# 5569735 (Uncharacterized protein), Aedes aegypti

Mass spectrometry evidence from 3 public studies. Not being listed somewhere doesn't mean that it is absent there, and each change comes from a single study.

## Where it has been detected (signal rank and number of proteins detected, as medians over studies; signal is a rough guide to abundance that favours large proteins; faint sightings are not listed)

Aag-2 cells; rank 940 of 1400 (1 study)
testis (Aedes aegypti with Wolbachia pipientis); rank 1200 of 2400 (1 study)
midgut; rank 1900 of 2900 (1 study)

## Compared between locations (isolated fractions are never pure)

Aedes aegypti | early embryo vs testis | quantified only in testis (n=3)